Title: Transgelin (SCP1) in Saccharomyces cerevisiae

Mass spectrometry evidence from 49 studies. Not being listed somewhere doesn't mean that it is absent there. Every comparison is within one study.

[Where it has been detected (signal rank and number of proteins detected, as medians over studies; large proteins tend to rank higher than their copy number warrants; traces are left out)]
- cultured cells  no. 1800 of 3500 (45 studies, middle half 1400 to 2300)

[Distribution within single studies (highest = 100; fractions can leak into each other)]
- fractions of cultured cells: 30 kDa filter retentate 100, 50 kDa filter retentate 43, 100 kDa filter retentate 22

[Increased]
- 2 h recovery vs YPE growth, wild type [Saccharomyces cerevisiae cells]: 1.6× (n=3)

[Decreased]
- tunicamycin (4 h) vs untreated [wild-type Saccharomyces cerevisiae cells grown in SCD medium]: 1.6× (n=4)
- 42 °C for 30 min vs 25 °C [soluble fraction of Saccharomyces cerevisiae cultures]: 3.4× (n=6)
- NatA knockout vs wild type, both grown on glycerol [BY4741 yeast cells]: 2.5× (n=3)
- 37 °C for 60 min vs 25 °C, Hsf1-depleted Msn2/4-deleted cells [Saccharomyces cerevisiae cells]: 4.7× (n=3)
- 4 h at 37 °C vs 25 °C, wild type [BY4741 yeast cells grown in glycerol medium]: 7.6× (n=4)
- 2 h glycerol at 37°C vs glucose, wild type [Saccharomyces cerevisiae BY4741 cells]: 5.4× (n=4)

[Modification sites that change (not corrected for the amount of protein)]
- S11 phosphorylation (Q08873): 8 days of starvation vs exponential growth, both untreated [Saccharomyces cerevisiae cells grown in SD medium]: 2.8× lower (n=3)
- S11 phosphorylation (Q08873): heat shock vs exponential growth, both untreated [Saccharomyces cerevisiae cells grown in SD medium]: 3× lower (n=3)